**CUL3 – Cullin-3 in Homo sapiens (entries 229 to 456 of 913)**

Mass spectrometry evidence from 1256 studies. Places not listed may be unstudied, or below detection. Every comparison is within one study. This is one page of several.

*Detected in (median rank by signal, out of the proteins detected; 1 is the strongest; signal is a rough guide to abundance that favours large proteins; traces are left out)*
• cancer-associated fibroblasts | rank 1400 of 6700 (2 studies, 550 to 2300)
• glioma stem cells | rank 1600 of 8500 (2 studies, 1500 to 1700)
• endothelial cells | rank 1200 of 4300 (1 study)
• head and neck squamous cell carcinoma tumor | rank 1700 of 9200 (1 study)
• OVCAR-8 cells | rank 1400 of 6300 (2 studies, 1000 to 1800)
• ovarian tumor | rank 1500 of 7300 (3 studies, 1300 to 2100)
• germinal vesicle oocytes | rank 1400 of 6000 (1 study)
• HepAD38 cells | rank 1200 of 4400 (1 study)
• 22Rv1 cells | rank 1300 of 5200 (7 studies, 730 to 2900)
• HAP1 cells | rank 1500 of 7000 (12 studies, middle half 1000 to 1800)
• SET-2 cells | rank 1400 of 5900 (1 study)
• MRC-5 cells | rank 1200 of 4700 (2 studies, 650 to 1800)
• U937 cells | rank 1300 of 5400 (6 studies, 950 to 2200)
• T-REx-293 cells | rank 1500 of 7100 (2 studies, 1200 to 1800)
• OCI-AML5 cells | rank 1400 of 5900 (1 study)
• platelets | rank 1100 of 3500 (5 studies, 880 to 1600)
• SU.86.86 cells | rank 1600 of 7900 (1 study)
• HBEC3-KT cells | rank 1200 of 4600 (1 study)
• KYSE-270 cells | rank 1600 of 8300 (1 study)
• blood neutrophils | rank 1100 of 3800 (9 studies, middle half 620 to 1300)
• prostate cancer organoids | rank 1500 of 7100 (1 study)
• esophagus | rank 1100 of 3400 (5 studies, 710 to 2000)
• HMy2.C1R cells | rank 1600 of 7700 (1 study)
• HCT116 cells | rank 1300 of 5400 (32 studies, middle half 1100 to 1600)
• MD55A3 cells | rank 1600 of 7700 (1 study)
• EOL-1 cells | rank 1400 of 5900 (1 study)
• enteroids | rank 1500 of 6300 (1 study)
• induced regulatory T cells | rank 1100 of 3500 (1 study)
• SK-N-BE(2) cells | rank 1500 of 6600 (2 studies, 1300 to 1700)
• 2-cell embryo | rank 1400 of 6100 (1 study)
• Huh7 cells (Homo sapiens with MERS coronavirus) | rank 1500 of 6900 (1 study)
• UMRC-2 cells | rank 910 of 2400 (1 study)
• urothelial tumoroids | rank 1100 of 3800 (1 study)
• neutrophils | rank 1000 of 3100 (4 studies, 410 to 1800)
• Jurkat cells | rank 1400 of 5900 (18 studies, middle half 1200 to 1700)
• KG-1a cells | rank 1400 of 6000 (1 study)
• tumor | rank 1500 of 6200 (1 study)
• NB4 cells | rank 1300 of 4900 (2 studies, 1200 to 1400)
• SW1710 cells | rank 940 of 2500 (1 study)
• SK-MEL-28 cells | rank 1600 of 7000 (2 studies, 1200 to 1900)
• A549-ACE2 cells | rank 1400 of 5700 (3 studies, 550 to 2500)
• OCI-AML2 cells | rank 1400 of 5200 (2 studies, 1200 to 1600)
• endothelial colony forming cells | rank 1700 of 8300 (1 study)
• SW480 and SW620 cells | rank 1200 of 3700 (1 study)
• SD-1 cells | rank 1400 of 5700 (1 study)
• iPSC-derived neural stem cells (Homo sapiens with Zika virus) | rank 740 of 1500 (1 study)
• HPNE cells | rank 1300 of 4900 (1 study)
• Calu-3 cells (Homo sapiens with Severe acute respiratory syndrome coronavirus 2) | rank 1700 of 7400 (4 studies, 720 to 2400)
• colorectal adenoma | rank 1400 of 5200 (2 studies, 360 to 2400)
• synovial fibroblasts | rank 1500 of 6000 (1 study)
• KG-1 cells | rank 1500 of 6000 (1 study)
• Purkinje cells | rank 1100 of 3400 (1 study)
• HEK293 cells | rank 1500 of 5700 (50 studies, middle half 1300 to 1700)
• UT-7 cells | rank 1500 of 5900 (1 study)
• NCI-H660 cells | rank 1900 of 9500 (1 study)
• DAOY cells | rank 1500 of 5900 (2 studies, 1300 to 1600)
• pancreatic stroma | rank 870 of 2000 (1 study)
• SUM159PT cells | rank 1500 of 5600 (5 studies, 860 to 2100)
• A549-ACE2 cells (Homo sapiens with Severe acute respiratory syndrome coronavirus 2) | rank 1500 of 5700 (3 studies, 550 to 2700)
• trophectoderm-like cells | rank 1800 of 8600 (1 study)
• HaCaT cells | rank 1500 of 5800 (5 studies, 1100 to 1900)
• LNCaP cells | rank 1500 of 6000 (7 studies, 830 to 1800)
• N/TERT keratinocytes | rank 1300 of 4700 (1 study)
• glioblastoma cells | rank 1600 of 6400 (5 studies, 800 to 2100)
• gastric cancer cell lines | rank 1700 of 7500 (1 study)
• KM12 cells | rank 1500 of 5500 (2 studies, 1300 to 1600)
• intestinal epithelial cell monolayers | rank 1500 of 5500 (1 study)
• bile | rank 880 of 2000 (2 studies, 880 to 890)
• U-87 MG cells | rank 1700 of 7400 (3 studies, 1200 to 2800)
• MO3.13 cells | rank 1000 of 2600 (2 studies, 950 to 1100)
• MCF-7 cells | rank 1300 of 4600 (31 studies, middle half 1100 to 1800)
• tear fluid | rank 1100 of 3100 (4 studies, 550 to 1500)
• adipocytes | rank 1200 of 3700 (2 studies, 1000 to 1400)
• AsPC-1 cells | rank 1300 of 4000 (3 studies, 1100 to 1500)
• HUVEC-CS cells | rank 1500 of 5900 (1 study)
• neuroepithelial stem cells | rank 1100 of 3200 (1 study)
• MCF7-TR cells | rank 1100 of 3100 (1 study)
• iPSC-derived cardiac cells | rank 1700 of 6800 (1 study)
• A549 cells | rank 1600 of 6300 (26 studies, middle half 1200 to 2000)
• nasal epithelium ALI culture (Homo sapiens with Severe acute respiratory syndrome coronavirus 2) | rank 1300 of 4300 (1 study)
• differentiated neurons | rank 1100 of 3200 (1 study)
• HEK293 Flp-In cells | rank 1800 of 8400 (1 study)
• nasal epithelium ALI culture | rank 1300 of 4300 (1 study)
• adrenal gland | rank 1700 of 6900 (2 studies, 1400 to 1900)
• hTERT RPE-1 cells | rank 1700 of 7100 (3 studies, 700 to 2100)
• HT-29 cells | rank 1700 of 7100 (6 studies, 560 to 2300)
• PSN1 cells | rank 1900 of 8900 (1 study)
• T-ALL cells | rank 1400 of 4800 (2 studies)
• temporal lobe | rank 1200 of 3800 (1 study)
• RS4;11 cells | rank 1500 of 5800 (1 study)
• articular chondrocytes | rank 1700 of 7200 (1 study)
• Burkitt lymphoma tumor | rank 1400 of 4900 (1 study)
• PLB-985 cells | rank 1600 of 5900 (1 study)
• stem cell-derived cardiomyocyte aggregates | rank 1300 of 4000 (1 study)
• PeTa cells | rank 1200 of 3700 (1 study)
• meninges | rank 1100 of 2800 (2 studies, 680 to 1500)
• CD4+ T cells | rank 1800 of 7700 (3 studies, 1200 to 2400)
• LS174T cells | rank 1400 of 4700 (2 studies, 1300 to 1600)
• H441 cells | rank 1800 of 7600 (3 studies)
• NCH82 cells | rank 1000 of 2600 (1 study)
• mobilized peripheral blood CD34+ cells | rank 1900 of 8300 (1 study)
• 92-1 cells | rank 1100 of 2900 (1 study)
• OECM-1 cells | rank 1700 of 6700 (1 study)
• BE(2)-C cells | rank 1500 of 5400 (2 studies, 1300 to 1800)
• A375 cells | rank 1600 of 6000 (13 studies, middle half 1300 to 1800)
• OV81.2 cells | rank 1800 of 7200 (1 study)
• SKM-1 cells | rank 1600 of 6000 (1 study)
• VCaP cells | rank 1600 of 6300 (2 studies, 1100 to 2200)
• activated CD4+ T cells | rank 1200 of 3400 (1 study)
• colon | rank 1400 of 4400 (7 studies, 1200 to 2300)
• subcutaneous adipose tissue | rank 1400 of 4800 (2 studies, 920 to 2000)
• endometrium | rank 1300 of 4000 (1 study)
• PC-3 and PC-3M cells | rank 1100 of 2600 (1 study)
• NLF cells | rank 1300 of 3600 (1 study)
• prostate cancer cells | rank 2100 of 9600 (1 study)
• EA.hy926 cells | rank 1900 of 7900 (2 studies, 1400 to 2300)
• anterior lens capsule | rank 1600 of 5500 (1 study)
• brainstem | rank 1300 of 4000 (1 study)
• blastocyst | rank 1600 of 5800 (1 study)
• iPSC-derived cardiomyocyte differentiation culture | rank 1400 of 4400 (1 study)
• T24 cells | rank 1600 of 5700 (3 studies, 850 to 2000)
• LUHMES cells | rank 1500 of 4700 (2 studies, 1200 to 1700)
• iris | rank 1100 of 2800 (1 study)
• ML-2 cells | rank 1600 of 5800 (1 study)
• SH-SY5Y cells | rank 1800 of 7300 (14 studies, middle half 1200 to 1900)
• Huh1 cells | rank 1600 of 5900 (2 studies, 950 to 2300)
• craniopharyngioma | rank 1300 of 3600 (1 study)
• Huh7 cells (Homo sapiens with Severe acute respiratory syndrome coronavirus 2) | rank 1600 of 5900 (2 studies, 1200 to 2100)
• colorectal cancer organoids | rank 1700 of 6200 (3 studies, 620 to 1800)
• cardiac organoids | rank 1600 of 5200 (2 studies, 1500 to 1600)
• semen | rank 910 of 1800 (1 study)
• MV4-11 cells | rank 1700 of 6300 (6 studies, 1400 to 2200)
• neuroblastoma cells | rank 1300 of 3800 (1 study)
• A431 cells | rank 1900 of 7900 (3 studies, 1600 to 2900)
• HEK293T cells | rank 1600 of 5300 (45 studies, middle half 1200 to 1700)
• limbal epithelial stem cells | rank 1400 of 4100 (1 study)
• bladder cancer cell lines | rank 1500 of 4900 (1 study)
• blood outgrowth endothelial cells | rank 2000 of 8300 (1 study)
• A375R cells | rank 1600 of 5600 (1 study)
• conventional CD4+ T cells | rank 1200 of 3000 (1 study)
• cardiac endothelial cells | rank 2000 of 8400 (1 study)
• KMS-34 cells | rank 1500 of 4700 (1 study)
• leukemic stem/progenitor cells | rank 1900 of 7800 (1 study)
• epithelial cells | rank 1200 of 2900 (1 study)
• H1792 cells | rank 1200 of 2900 (1 study)
• KM12C cells | rank 1800 of 6800 (1 study)
• epidermis | rank 1000 of 2100 (2 studies, 970 to 1000)
• aortic endothelial cells | rank 1700 of 6100 (2 studies, 1400 to 2100)
• LGG275 astrocytoma cells | rank 1600 of 5300 (1 study)
• LPS141 cells | rank 1800 of 6600 (1 study)
• brain organoids (Homo sapiens with Oropouche virus) | rank 1600 of 5200 (1 study)
• olfactory bulb | rank 1200 of 3000 (2 studies, 1000 to 1400)
• GAMG cells | rank 1800 of 7000 (2 studies, 1800 to 1900)
• SEM cells | rank 2000 of 8100 (1 study)
• iPSC-derived myoblasts | rank 1700 of 5700 (1 study)
• ChiPS4 cells | rank 1400 of 3900 (1 study)
• AML blasts | rank 1700 of 5800 (2 studies, 1300 to 2100)
• RERF-LC-KJ cells | rank 1300 of 3300 (1 study)
• paraganglioma | rank 1300 of 3500 (1 study)
• T47D cells | rank 1500 of 4300 (8 studies, middle half 820 to 1600)
• skeletal muscle | rank 1200 of 2800 (10 studies, middle half 1100 to 1300)
• K562 cells | rank 1800 of 6200 (20 studies, middle half 1400 to 2000)
• liver endothelial cells | rank 2100 of 8400 (1 study)
• dental pulp stem cells | rank 1500 of 4400 (1 study)
• SW620 cells | rank 1800 of 6700 (4 studies, 1100 to 2200)
• glioblastoma tumor | rank 1300 of 3100 (1 study)
• H460 cells | rank 1600 of 4800 (2 studies, 1500 to 1600)
• iPSC-derived cardiomyocytes | rank 1700 of 6000 (7 studies, 1200 to 2100)
• bone marrow mesenchymal stromal cells | rank 1600 of 4800 (2 studies, 1400 to 1700)
• NCI-H1975 cells | rank 2000 of 7900 (1 study)
• U2OS cells | rank 1700 of 5400 (17 studies, middle half 1400 to 2000)
• bronchial epithelial cells | rank 1500 of 4600 (2 studies, 1300 to 1700)
• brain endothelial cells | rank 2100 of 8500 (1 study)
• adrenal medulla | rank 1100 of 2400 (1 study)
• SW480 cells | rank 1900 of 6900 (7 studies, 770 to 2500)
• kidney endothelial cells | rank 2100 of 8500 (1 study)
• breast | rank 1700 of 5900 (3 studies, 1400 to 2500)
• KURAMOCHI cells | rank 1600 of 5100 (1 study)
• regulatory T cells | rank 1300 of 3100 (1 study)
• thymus | rank 1300 of 3100 (1 study)
• coronary artery smooth muscle cells | rank 1400 of 3600 (2 studies, 1300 to 1500)
• SUP-T1 cells | rank 1300 of 3100 (1 study)
• HUVEC | rank 1800 of 6500 (5 studies, 1300 to 2900)
• exocrine pancreas | rank 1700 of 5800 (2 studies, 1700 to 1800)
• pancreas | rank 1500 of 4500 (5 studies, 1500 to 2600)
• adipose tissue mast cells | rank 1300 of 3000 (1 study)
• type 2 skeletal muscle fibers | rank 1000 of 1900 (1 study)
• neural stem cell spheroids | rank 1200 of 2600 (1 study)
• valve interstitial cells | rank 2000 of 7600 (1 study)
• NCI-H1650 cells | rank 1300 of 3300 (1 study)
• LNCaP-abl cells | rank 1000 of 1900 (1 study)
• tumor pericytes | rank 1700 of 5600 (1 study)
• Merkel cell carcinoma xenograft tumor (Homo sapiens with Mus musculus) | rank 2400 of 11000 (1 study)
• UM-UC-3 cells | rank 1500 of 4100 (2 studies, 850 to 2100)
• H4 cells | rank 1700 of 5100 (1 study)
• bronchial epithelial cells (Homo sapiens with Severe acute respiratory syndrome-related coronavirus) | rank 1700 of 5400 (1 study)
• lung endothelial cells | rank 2200 of 8500 (1 study)
• patient-derived tumoroids | rank 1900 of 6600 (1 study)
• NBL-S cells | rank 1500 of 3900 (1 study)
• metastatic pancreatic ductal adenocarcinoma tumor | rank 2000 of 7000 (1 study)
• myoblasts | rank 1200 of 2700 (2 studies, 980 to 1400)
• cartilage chondrocytes | rank 1300 of 3100 (1 study)
• skin mast cells | rank 1300 of 2900 (1 study)
• trophectoderm stem cells | rank 1300 of 3000 (1 study)
• OE33 cells | rank 1600 of 4600 (2 studies, 1500 to 1700)
• VL-17A cells | rank 1800 of 6100 (1 study)
• peripheral blood leukemia cells | rank 1800 of 5600 (3 studies, 1700 to 1800)
• OCI-AML3 cells | rank 1600 of 4300 (3 studies, 1200 to 2200)
• occipital cortex | rank 1500 of 3800 (1 study)
• Caki-2 cells | rank 1300 of 3300 (1 study)
• breast tumor | rank 1500 of 4100 (7 studies, 980 to 3000)
• lymph node perfusate | rank 910 of 1500 (1 study)
• HLE-B3 cells | rank 1600 of 4600 (1 study)
• NIH:OVCAR-3 cells | rank 1700 of 4900 (1 study)
• podocytes | rank 1300 of 2900 (1 study)
• PNT1A cells | rank 1700 of 5300 (1 study)
• HEK293T cells (Homo sapiens with Severe acute respiratory syndrome coronavirus 2) | rank 1700 of 5200 (1 study)
• THP-1 cells (Homo sapiens with Semliki Forest virus) | rank 1700 of 4900 (1 study)
• CD8+ T cells | rank 1300 of 2800 (2 studies, 1200 to 1300)
• ACHN cells | rank 1400 of 3400 (1 study)
• H1299 cells | rank 2000 of 7300 (3 studies, 1400 to 2700)
• liver spheroids | rank 1800 of 5900 (1 study)
• lung tumor | rank 1600 of 4700 (5 studies, 1500 to 2400)
• MM.1S cells | rank 1800 of 5600 (8 studies, middle half 1700 to 1900)
• brainstem organoids | rank 1300 of 3000 (1 study)
• MEG-01 cells | rank 2000 of 7300 (2 studies, 1700 to 2400)
• A1847 cells | rank 1600 of 4400 (1 study)
• QBI-293 cells | rank 2000 of 7000 (1 study)